# Cupriavidus necator Universal stress protein (H16_B1432) [Q0K1A4]

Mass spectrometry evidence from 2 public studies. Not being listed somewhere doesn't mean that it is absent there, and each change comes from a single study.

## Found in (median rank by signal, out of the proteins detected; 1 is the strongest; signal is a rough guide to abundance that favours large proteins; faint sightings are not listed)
- cultured cells  #1800 of 3100 (2 studies, 1100 to 2400)

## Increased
- Cupriavidus necator H16 cells from substrate-limited chemostats; dilution rate 0.25 per h vs 0.05 per h, both formate-limited: 6.9x (n=4)

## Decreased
- Cupriavidus necator H16 strain 2071 autotrophic cultures; 5% CO2 vs 0.05% CO2: 3.2x (n=3)